PA4453, Toluene tolerance protein in Pseudomonas aeruginosa

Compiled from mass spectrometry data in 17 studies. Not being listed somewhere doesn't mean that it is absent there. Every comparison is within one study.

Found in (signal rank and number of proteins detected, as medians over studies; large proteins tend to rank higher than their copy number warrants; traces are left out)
• cultured cells	rank 280 of 2800 (10 studies, middle half 250 to 640)
• cultured cells (Pseudomonas aeruginosa with Pseudomonas phage WCHPA-P1)	rank 380 of 3400 (1 study)
• intracellular in epithelial cells (Pseudomonas aeruginosa with Homo sapiens)	rank 630 of 4200 (1 study)
• cultured cells (Pseudomonas aeruginosa with Pseudomonas phage phiKZ)	rank 570 of 3000 (2 studies, 470 to 670)

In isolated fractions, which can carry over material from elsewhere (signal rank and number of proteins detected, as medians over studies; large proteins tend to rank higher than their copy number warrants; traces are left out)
• cultured cells, cell surface	rank 66 of 930 (1 study)
• cultured cells, culture medium	rank 78 of 590 (1 study)
• cultured cells, soluble fraction	rank 160 of 2200 (1 study)
• cultured cells, extracellular vesicles	rank 200 of 1800 (1 study)

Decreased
• aztreonam (4 h) vs untreated 4 h control, in Pseudomonas aeruginosa clinical isolate LESB58 grown in cation-adjusted Mueller-Hinton broth: 4.3x (n=4)
• carbenicillin (4 h) vs untreated 4 h control, in Pseudomonas aeruginosa clinical isolate LESB58 grown in cation-adjusted Mueller-Hinton broth: 3.5x (n=4)
• piperacillin (4 h) vs untreated 4 h control, in Pseudomonas aeruginosa clinical isolate LESB58 grown in cation-adjusted Mueller-Hinton broth: 4.3x (n=4)
• carbenicillin (4 h) vs untreated 4 h control, in Pseudomonas aeruginosa clinical isolate LESlike1 grown in cation-adjusted Mueller-Hinton broth: 2.2x (n=4)
• oxaborole-resistant mutant 11 vs wild type, in Pseudomonas aeruginosa cultured in LB medium to early stationary phase: 2x (n=4)

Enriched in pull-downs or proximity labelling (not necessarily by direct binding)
• heme probe IW02 vs DMSO, in probe-labelled, biotin-enriched proteins from Pseudomonas aeruginosa PAO1 cells: 2.7x (n=4)